**PTGR2, Prostaglandin reductase 2, Chlorocebus sabaeus**

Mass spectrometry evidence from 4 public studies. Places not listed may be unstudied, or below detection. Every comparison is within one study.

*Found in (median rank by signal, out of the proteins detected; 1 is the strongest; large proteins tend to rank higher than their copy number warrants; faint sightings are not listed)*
- COS-7 cells [rank 2000 of 7900 (1 study)]
- Vero E6 cells [rank 2100 of 5100 (2 studies, 1900 to 2200)]
- Vero E6 cells (Chlorocebus sabaeus with Severe acute respiratory syndrome coronavirus 2) [rank 2400 of 4400 (3 studies, 1900 to 2500)]